== Drosophila melanogaster car (Vacuolar protein sorting-associated protein 33A) ==

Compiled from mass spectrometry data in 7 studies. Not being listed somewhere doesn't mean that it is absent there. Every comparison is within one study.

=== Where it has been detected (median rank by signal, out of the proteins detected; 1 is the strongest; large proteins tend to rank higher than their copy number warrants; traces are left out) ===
- prepupa  rank 1900 of 6900 (1 study)
- S2R+ cells  rank 1900 of 4200 (1 study)
- head  rank 2300 of 5300 (3 studies, 2100 to 3500)
- larva  rank 2700 of 5000 (1 study)

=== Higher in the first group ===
- dissected guts of adult male Drosophila melanogaster; P. entomophila infection (16 h) vs uninfected: 1.8-fold (n=5)
- dissected guts of adult female Drosophila melanogaster; P. entomophila infection (16 h) vs uninfected: 2.2-fold (n=5)

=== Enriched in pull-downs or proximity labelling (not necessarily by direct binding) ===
- streptavidin pull-downs of biotinylated proteins from flies with pan-neuronal expression of TurboID-Rab2; active TurboID-Rab2 Q65L vs inactive TurboID-Rab2 S20N: quantified only in Rab2 Q65L active (n=4)